**Free fatty acids and eicosanoids in histologically normal human liver**

Liver biopsy tissue was collected from adult patients during routine surgery and classified as histologically normal; these samples served as the reference group in a study of nonalcoholic fatty liver disease. Free fatty acids and oxidised fatty acid mediators (eicosanoids and related oxylipins made by cyclooxygenases, lipoxygenases and cytochrome P450 enzymes) were measured by targeted LC-MS/MS against deuterated internal standards.

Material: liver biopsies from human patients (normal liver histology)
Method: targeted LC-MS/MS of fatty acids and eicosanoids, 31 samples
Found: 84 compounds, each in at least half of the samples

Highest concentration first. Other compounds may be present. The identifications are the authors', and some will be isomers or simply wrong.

metabolite	seen_in
FA 16:0	31/31
FA 18:2	31/31
FA 18:0	31/31
FA 18:1	31/31
FA 20:4	31/31
FA 22:6	31/31
FA 18:3	31/31
FA 14:0	31/31
FA 16:1	31/31
FA 20:3	31/31
FA 22:5	31/31
FA 17:0	31/31
FA 20:5	31/31
FA 22:4	31/31
FA 20:2	27/31
FA 15:0	28/31
FA 22:0	31/31
FA 17:1	30/31
FA 22:1	29/31
FA 24:0	31/31
FA 20:0	31/31
FA 23:0	31/31
FA 20:1	22/31
FA 24:1	31/31
12,13-EpOME	31/31
FA 18:4	27/31
9-HODE	31/31
FA 22:2	25/31
14,15-DiHETrE	31/31
13-HODE	31/31
12-HHTrE	31/31
9-OxoODE	31/31
12-HETE	31/31
14,15-EET	31/31
9,10-DiHOME	31/31
12,13-DiHOME	31/31
8,9-DiHETrE	31/31
FA 26:0	17/31
11,12-DiHETrE	31/31
20-carboxy-arachidonic acid	28/31
19-HETE	28/31
HXB3	31/31
9,10-EpOME	31/31
11,12-EET	31/31
5,6-EET	31/31
6-keto-PGF1alpha	28/31
15-HETE	31/31
5,6-DiHETrE	31/31
8,9-EET	31/31
TXB2	27/31
PGE2	31/31
13,14-dihydro-15-keto-PGE2	26/31
19,20-DiHDPA	30/31
11-HETE	31/31
5-HETE	31/31
15-OxoETE	31/31
PGD2	28/31
13,14-dihydro-15-keto-PGD2	31/31
15-keto-PGE2	26/31
4-HDoHE	30/31
12-HEPE	31/31
14-HDoHE	29/31
5-OxoETE	27/31
8-HETE	29/31
9-HEPE	25/31
20-HETE	20/31
PGF1a	23/31
18-HETE	21/31
20-HDoHE	25/31
13-HDoHE	23/31
11-HEPE	27/31
11-HDoHE	29/31
9-HETE	30/31
15-HEPE	28/31
15-HETrE	29/31
8-iso-PGF2alpha III	17/31
9-HOTrE	28/31
16-HDoHE	29/31
16-HETE	18/31
PGJ2	30/31
13,14-dihydro-15-keto-PGF2alpha	16/31
17-HETE	24/31
Prostaglandin A2	24/31
15-deoxy-PGD2	19/31

Palmitic (16:0), linoleic (18:2), stearic (18:0) and oleic (18:1) acids lead the list, followed by arachidonic (20:4) and docosahexaenoic (22:6) acids. Oxygenated products such as EpOMEs, HODEs, DiHETrEs and prostaglandins sit several orders of magnitude below their parent fatty acids.